**Proteins co-immunoprecipitating with mVenus-tagged wild-type CPEB1 in mouse C2C12 myoblasts**

CPEB1 is an RNA-binding protein that recognises cytoplasmic polyadenylation elements in the 3′ UTRs of its target mRNAs. It recruits the poly(A) polymerase GLD2 to lengthen poly(A) tails and so promotes translation. Mouse C2C12 myoblasts were transiently transfected with CPEB1 fused to the fluorescent protein mVenus. Lysates were immunoprecipitated with an anti-GFP antibody that recognises mVenus, and the bound proteins were compared with those pulled down by a control IgG.

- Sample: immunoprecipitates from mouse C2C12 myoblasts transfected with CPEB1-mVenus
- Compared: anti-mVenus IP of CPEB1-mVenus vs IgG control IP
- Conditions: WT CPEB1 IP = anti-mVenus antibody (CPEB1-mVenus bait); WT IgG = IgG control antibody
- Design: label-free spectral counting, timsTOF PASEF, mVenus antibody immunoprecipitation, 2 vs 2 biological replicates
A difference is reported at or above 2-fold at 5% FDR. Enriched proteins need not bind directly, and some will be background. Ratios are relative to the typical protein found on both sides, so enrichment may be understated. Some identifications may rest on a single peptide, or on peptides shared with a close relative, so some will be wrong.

Of 817 proteins tested, 14 were enriched.

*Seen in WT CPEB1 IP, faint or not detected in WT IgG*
- Cpeb1 (Cytoplasmic polyadenylation element-binding protein 1) [P70166]: 2/2 replicates
- Arhgef12 (Rho guanine nucleotide exchange factor 12) [Q8R4H2]: 2/2 replicates
- Mtss1 (Protein MTSS 1) [Q8R1S4]: 2/2 replicates
- Psma7 (Proteasome subunit alpha type-7) [Q9Z2U0]: 2/2 replicates
- Racgap1 (Rac GTPase-activating protein 1) [Q9WVM1]: 2/2 replicates
- Psmc2 (26S proteasome regulatory subunit 7) [P46471]: 2/2 replicates
- Psma6 (Proteasome subunit alpha type-6) [Q9QUM9]: 2/2 replicates
- Ahcy (Adenosylhomocysteinase) [P50247]: 2/2 replicates
- Cstf2 (Cleavage stimulation factor subunit 2) [Q8BIQ5]: 2/2 replicates
- Myo1c (Unconventional myosin-Ic) [Q9WTI7]: 2/2 replicates
- Psmd4 (26S proteasome non-ATPase regulatory subunit 4) [O35226]: 2/2 replicates
- Kif23 (Kinesin-like protein KIF23) [E9Q5G3]: 2/2 replicates
- Psma1 (Proteasome subunit alpha type-1) [Q9R1P4]: 2/2 replicates
- Psmb6 (Proteasome subunit beta type-6) [Q60692]: 2/2 replicates

CPEB1 itself leads the list, which supports a working pull-down. Several 20S and 19S proteasome subunits co-purify with it (PSMA1, PSMA6, PSMA7, PSMC2, PSMD4), as do the centralspindlin components RACGAP1 and KIF23 and the 3′-end processing factor CSTF2. The bait was overexpressed, and counts are low, so proteasome association may partly reflect turnover of excess tagged protein.